# CL 18:2_16:1_18:2_18:2

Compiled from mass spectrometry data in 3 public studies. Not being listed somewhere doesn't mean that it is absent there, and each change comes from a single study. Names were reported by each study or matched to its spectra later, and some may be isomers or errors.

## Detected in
- left ventricle (Homo sapiens) | 2 studies
- liver (Mus musculus) | 1 study

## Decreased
- hepatocyte-specific Fitm2 knockout vs floxed control — liver of chow-fed mice — 3× (n=5)